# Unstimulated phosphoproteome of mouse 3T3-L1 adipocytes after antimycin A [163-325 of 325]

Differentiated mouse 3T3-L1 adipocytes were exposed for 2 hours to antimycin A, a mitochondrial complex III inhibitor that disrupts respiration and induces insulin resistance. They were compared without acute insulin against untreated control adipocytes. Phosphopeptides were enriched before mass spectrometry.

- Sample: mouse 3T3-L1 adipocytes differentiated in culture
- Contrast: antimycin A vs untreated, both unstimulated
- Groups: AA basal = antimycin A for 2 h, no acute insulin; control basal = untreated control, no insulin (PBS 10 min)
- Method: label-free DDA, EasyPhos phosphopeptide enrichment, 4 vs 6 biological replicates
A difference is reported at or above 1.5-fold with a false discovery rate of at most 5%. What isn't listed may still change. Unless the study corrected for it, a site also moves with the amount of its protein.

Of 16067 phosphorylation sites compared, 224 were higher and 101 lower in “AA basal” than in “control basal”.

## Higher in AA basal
Interferon regulatory factor 2-binding protein 2 (Irf2bp2 T375) [E9Q1P8]: 4.4×; Interferon regulatory factor 2-binding protein 2 (Irf2bp2 T377) [E9Q1P8]: 4.4×; Centrosomal protein of 170 kDa protein B (Cep170b S1349) [Q80U49]: 4.4×; Epidermal growth factor receptor substrate 15-like 1 (Eps15l1 S671) [Q60902]: 4.4×; A-kinase anchor protein 1, mitochondrial (Akap1 S103) [O08715]: 4.4×; Cyclic AMP-dependent transcription factor ATF-7 (Atf7 T51) [Q8R0S1]: 4.3×; Cyclic AMP-dependent transcription factor ATF-7 (Atf7 T53) [Q8R0S1]: 4.3×; Ran-specific GTPase-activating protein (Ranbp1 S187) [P34022]: 4.2×; Transmembrane protein 11, mitochondrial (Tmem11 S16) [Q8BK08]: 4.2×; Endonuclease/exonuclease/phosphatase family domain-containing protein 1 (Eepd1 S16) [Q3TGW2]: 4×; AHNAK nucleoprotein (Ahnak S2566) [E9Q616]: 4×; Acetyl-CoA carboxylase 1 (Acaca S79) [Q5SWU9]: 4×; Eukaryotic elongation factor 2 kinase (Eef2k S476) [O08796]: 3.9×; Epsin-2 (Epn2 S199) [Q8CHU3]: 3.8×.
Endonuclease/exonuclease/phosphatase family domain-containing protein 1 (Eepd1 S19) [Q3TGW2]: 3.7×; B-cell CLL/lymphoma 7 protein family member C (Bcl7c S126) [O08664]: 3.7×; Protein phosphatase 1 regulatory subunit 12A (Ppp1r12a S909) [Q9DBR7]: 3.7×; Solute carrier family 15 member 4 (Slc15a4 S292) [Q91W98]: 3.6×; AHNAK nucleoprotein (Ahnak S2948) [E9Q616]: 3.6×; Eukaryotic elongation factor 2 kinase (Eef2k S473) [O08796]: 3.6×; Microtubule-associated protein 4 (Map4 S381) [P27546]: 3.6×; Tensin-1 (Tns1 S930) [E9Q0S6]: 3.6×; B-cell lymphoma/leukemia 10 (Bcl10 S138) [Q9Z0H7]: 3.6×; 182 kDa tankyrase-1-binding protein (Tnks1bp1 S927) [P58871]: 3.6×; Heterogeneous nuclear ribonucleoproteins A2/B1 (Hnrnpa2b1 S324) [O88569]: 3.5×; Mediator of RNA polymerase II transcription subunit 19 (Med19 T192) [Q8C1S0]: 3.5×; TBC1 domain family member 5 (Tbc1d5 S565 and/or S568) [Q80XQ2]: 3.5×; Bridge-like lipid transfer protein family member 3B (Bltp3b S952) [A2RSJ4]: 3.5×.
5'-AMP-activated protein kinase subunit beta-1 (Prkab1 S108) [Q9R078]: 3.5×; Transcription intermediary factor 1-beta (Trim28 S473) [Q62318]: 3.5×; Centrosomal protein of 170 kDa protein B (Cep170b S882) [Q80U49]: 3.4×; Sodium bicarbonate cotransporter 3 (Slc4a7 S250) [Q8BTY2]: 3.4×; Arf-GAP domain and FG repeat-containing protein 1 (Agfg1 S368) [Q8K2K6]: 3.4×; SH3 and PX domain-containing protein 2A (Sh3pxd2a S721) [O89032]: 3.3×; UBX domain-containing protein 1 (Ubxn1 S270) [Q922Y1]: 3.3×; Endoplasmic reticulum junction formation protein lunapark (Lnpk S411) [Q7TQ95]: 3.3×; Patatin-like phospholipase domain-containing protein 6 (Pnpla6 S433) [Q3TRM4]: 3.3×; Vimentin (Vim T48) [P20152]: 3.3×; FK506-binding protein 15 (Fkbp15 S1017) [Q6P9Q6]: 3.3×; Golgin B1 (Golgb1 S650) [E9PVZ8]: 3.3×; Patatin-like phospholipase domain-containing protein 2 (Pnpla2 S430) [Q8BJ56]: 3.3×; Vesicle-associated membrane protein-associated protein A (Vapa S166) [Q9WV55]: 3.2×.
Solute carrier family 15 member 4 (Slc15a4 S291) [Q91W98]: 3.2×; Cyclic AMP-dependent transcription factor ATF-2 (Atf2 T53) [P16951]: 3.2×; Cyclic AMP-dependent transcription factor ATF-2 (Atf2 T51) [P16951]: 3.2×; Spermatogenesis-defective protein 39 homolog (Vipas39 S119) [Q8BGQ1]: 3.2×; GRB2-associated-binding protein 1 (Gab1 S266) [Q9QYY0]: 3.1×; Ecotropic viral integration site 5 protein (Evi5 S689) [P97366]: 3×; UBX domain-containing protein 7 (Ubxn7 S266) [Q6P5G6]: 3×; COP9 signalosome complex subunit 1 (Gps1 T459) [Q99LD4]: 3×; CRK SH3-binding GNRP (Rapgef1 S326) [Q3UHC1]: 2.9×; AP2-associated protein kinase 1 (Aak1 T651) [Q3UHJ0]: 2.9×; Serine/threonine-protein kinase MRCK alpha (Cdc42bpa S1616) [Q3UU96]: 2.9×; Trafficking kinesin-binding protein 1 (Trak1 S199) [Q6PD31]: 2.9×; Mitochondrial fission regulator 1-like (Mtfr1l S38) [Q9CWE0]: 2.9×; Target of Myb1 membrane trafficking protein (Tom1 S376) [O88746]: 2.9×.
Peptidyl-glycine alpha-amidating monooxygenase (Pam S925) [P97467]: 2.8×; Stromal interaction molecule 2 (Stim2 S626) [P83093]: 2.8×; Synapse-associated protein 1 (Syap1 S245) [Q9D5V6]: 2.8×; Cyclic AMP-dependent transcription factor ATF-2 (Atf2 S72) [P16951]: 2.8×; Microtubule-associated protein 4 (Map4 S871) [P27546]: 2.8×; B-cell CLL/lymphoma 9-like protein (Bcl9l S121) [Q67FY2]: 2.8×; Heterogeneous nuclear ribonucleoprotein M (Hnrnpm S480) [Q9D0E1]: 2.6×; GRB10-interacting GYF protein 1 (Gigyf1 S863) [Q99MR1]: 2.6×; Thyroid hormone receptor interactor 11 (Trip11 S635) [E9Q512]: 2.6×; Stromal interaction molecule 2 (Stim2 S718) [P83093]: 2.6×; Serine/threonine-protein kinase ULK1 (Ulk1 S555) [O70405]: 2.6×; Pre-mRNA 3'-end-processing factor FIP1 (Fip1l1 S483) [Q9D824]: 2.6×; AHNAK nucleoprotein (Ahnak S4678) [E9Q616]: 2.5×; Stromal interaction molecule 1 (Stim1 S512) [P70302]: 2.5×.
Plasma membrane calcium-transporting ATPase 1 (Atp2b1 S1139) [G5E829]: 2.5×; SH3 and PX domain-containing protein 2A (Sh3pxd2a S993) [O89032]: 2.5×; Serine/threonine-protein kinase MRCK alpha (Cdc42bpa S1638) [Q3UU96]: 2.4×; AHNAK nucleoprotein (Ahnak S5303) [E9Q616]: 2.4×; Vesicle-associated membrane protein-associated protein A (Vapa S214) [Q9WV55]: 2.4×; Negative elongation factor E (Nelfe S51) [P19426]: 2.4×; Nuclear envelope pore membrane protein POM 121 (Pom121 S355) [Q8K3Z9]: 2.3×; Golgin subfamily A member 4 (Golga4 S93) [Q91VW5]: 2.3×; Regulator of microtubule dynamics protein 2 (Rmdn2 S51) [Q8BSE0]: 2.3×; Epiplakin (Eppk1 S2705) [Q8R0W0]: 2.3×; Mitoguardin 2 (Miga2 S116) [Q8BK03]: 2.3×; Pinin (Pnn S66) [O35691]: 2.3×; E3 ubiquitin-protein ligase ZNRF2 (Znrf2 S18) [Q71FD5]: 2.3×; AHNAK nucleoprotein (Ahnak S5350) [E9Q616]: 2.3×.
Breast cancer anti-estrogen resistance protein 3 homolog (Bcar3 S365) [Q9QZK2]: 2.3×; Heterogeneous nuclear ribonucleoprotein M (Hnrnpm S431) [Q9D0E1]: 2.3×; B-cell CLL/lymphoma 7 protein family member B (Bcl7b S152) [Q921K9]: 2.2×; 182 kDa tankyrase-1-binding protein (Tnks1bp1 S1212) [P58871]: 2.2×; Transcription factor Jun (Jun S63) [P05627]: 2.2×; Paxillin (Pxn S340) [Q8VI36]: 2.2×; Pleckstrin homology domain-containing family M member 1 (Plekhm1 S491) [Q7TSI1]: 2.2×; BCL2/adenovirus E1B 19 kDa protein-interacting protein 3-like (Bnip3l S62) [Q9Z2F7]: 2.2×; ADP-ribosylation factor GTPase-activating protein 2 (Arfgap2 S339) [Q99K28]: 2.2×; Pleckstrin homology domain-containing family F member 2 (Plekhf2 S226) [Q91WB4]: 2.2×; Perilipin-4 (Plin4 S44) [O88492]: 2.2×; Peroxisomal membrane protein PEX14 (Pex14 S334) [Q9R0A0]: 2.2×; Zinc finger protein ubi-d4 (Dpf2 S142) [Q61103]: 2.2×; AHNAK nucleoprotein (Ahnak S5393) [E9Q616]: 2.1×.
Proline-rich protein 5 (Prr5 S241) [Q812A5]: 2.1×; AHNAK nucleoprotein (Ahnak S1036) [E9Q616]: 2.1×; Phosphatidylinositide phosphatase SAC2 (Inpp5f S908) [Q8CDA1]: 2.1×; Epsin-1 (Epn1 T420) [Q80VP1]: 2.1×; Synergin gamma (Synrg S974) [Q5SV85]: 2.1×; Regulator of microtubule dynamics protein 3 (Rmdn3 S193) [Q3UJU9]: 2.1×; CCHC-type zinc finger nucleic acid binding protein (Cnbp S49) [P53996]: 2×; Perilipin-4 (Plin4 S25) [O88492]: 2×; TRAF-type zinc finger domain-containing protein 1 (Trafd1 S278) [Q3UDK1]: 2×; Protein phosphatase 1 regulatory subunit 12C (Ppp1r12c S431) [Q3UMT1]: 2×; F-BAR domain only protein 2 (Fcho2 S403) [Q3UQN2]: 2×; Reticulon-4 (Rtn4 S109) [Q99P72]: 2×; ADP/ATP translocase 1 (Slc25a4 S42) [P48962]: 2×; 5'-AMP-activated protein kinase catalytic subunit alpha-1 (Prkaa1 S496) [Q5EG47]: 2×.
Synergin gamma (Synrg S1067) [Q5SV85]: 2×; Nucleolin (Ncl T84) [P09405]: 2×; Transmembrane protein 131 (Tmem131 S1645) [O70472]: 1.9×; A-kinase anchor protein 12 (Akap12 S234) [Q9WTQ5]: 1.9×; Histone chaperone ASF1A (Asf1a S166) [Q9CQE6]: 1.9×; Unconventional myosin-XVIIIa (Myo18a S72) [Q9JMH9]: 1.9×; Vimentin (Vim S438) [P20152]: 1.9×; Golgin subfamily A member 4 (Golga4 S41) [Q91VW5]: 1.9×; Epidermal growth factor receptor substrate 15-like 1 (Eps15l1 S695) [Q60902]: 1.9×; Myristoylated alanine-rich C-kinase substrate (Marcks S246) [P26645]: 1.9×; Outer kinetochore KNL1 complex subunit ZWINT (Zwint S216) [Q9CQU5]: 1.9×; Charged multivesicular body protein 1a (Chmp1a S182) [Q921W0]: 1.8×; Protein transport protein Sec16A (Sec16a S2043) [E9QAT4]: 1.8×; Zinc finger protein 619 (Zfp619 S313) [G3X9T2]: 1.8×.
RNA-binding protein 7 (Rbm7 S136) [Q9CQT2]: 1.8×; Inositol hexakisphosphate and diphosphoinositol-pentakisphosphate kinase 1 (Ppip5k1 S939) [A2ARP1]: 1.8×; RNA-binding protein 14 (Rbm14 S618) [Q8C2Q3]: 1.8×; SERPINE1 mRNA-binding protein 1 (Serbp1 S152) [Q9CY58]: 1.8×; G protein-regulated inducer of neurite outgrowth 3 (Gprin3 T646) [Q8BWS5]: 1.8×; Optineurin (Optn S187) [Q8K3K8]: 1.8×; Cordon-bleu protein-like 1 (Cobll1 S896) [Q3UMF0]: 1.8×; Lamina-associated polypeptide 2, isoforms alpha/zeta (Tmpo S157) [Q61033]: 1.8×; B-cell CLL/lymphoma 9 protein (Bcl9 S104) [Q9D219]: 1.8×; SAM and SH3 domain-containing protein 1 (Sash1 S503) [P59808]: 1.7×; Formin-binding protein 1 (Fnbp1 S296) [Q80TY0]: 1.7×; SAM and SH3 domain-containing protein 1 (Sash1 S500) [P59808]: 1.7×; Acetyl-CoA carboxylase 2 (Acacb S182) [E9Q4Z2]: 1.6×; Pinin (Pnn S96) [O35691]: 1.6×.
Tensin-1 (Tns1 S792) [E9Q0S6]: 1.6×; Golgi reassembly-stacking protein 2 (Gorasp2 S411) [Q99JX3]: 1.6×; Heterogeneous nuclear ribonucleoproteins A2/B1 (Hnrnpa2b1 S212) [O88569]: 1.6×.

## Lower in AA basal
Transducin-like enhancer protein 3 (Tle3 T312) [Q08122]: 1.7×; Septin-9 (Septin9 S30) [Q80UG5]: 1.7×; Pleckstrin homology-like domain family B member 1 (Phldb1 S387) [Q6PDH0]: 1.7×; Serine/threonine-protein phosphatase 2A 56 kDa regulatory subunit alpha isoform (Ppp2r5a S41) [Q6PD03]: 1.7×; DNA topoisomerase 1 (Top1 S114) [Q04750]: 1.7×; Band 4.1-like protein 1 (Epb41l1 S782) [Q9Z2H5]: 1.7×; Protein MTSS 2 (Mtss2 S419) [Q6P9S0]: 1.7×; Inactive tyrosine-protein kinase PRAG1 (Prag1 Y391) [Q571I4]: 1.7×; Son of sevenless homolog 1 (Sos1 S1078 and/or S1082) [Q62245]: 1.6×; Malonyl-CoA-acyl carrier protein transacylase, mitochondrial (Mcat S41) [Q8R3F5]: 1.6×; Ankyrin repeat and LEM domain-containing protein 2 (Ankle2 S820) [Q6P1H6]: 1.6×; Serine/threonine-protein kinase SIK2 (Sik2 S587) [Q8CFH6]: 1.6×; Inactive rhomboid protein 2 (Rhbdf2 S60) [Q80WQ6]: 1.6×.
La-related protein 1 (Larp1 S751) [Q6ZQ58]: 1.6×; (E3-independent) E2 ubiquitin-conjugating enzyme UBE2O (Ube2o S893) [Q6ZPJ3]: 1.6×; 5'-AMP-activated protein kinase subunit gamma-2 (Prkag2 S196) [Q91WG5]: 1.6×; Glycogen [starch] synthase, muscle (Gys1 S672) [Q9Z1E4]: 1.5×; Serine/threonine-protein kinase MARK2 (Mark2 S483) [Q05512]: 1.5×; TBC1 domain family member 10B (Tbc1d10b S673) [Q8BHL3]: 1.5×; Band 4.1-like protein 1 (Epb41l1 T685) [Q9Z2H5]: 1.5×.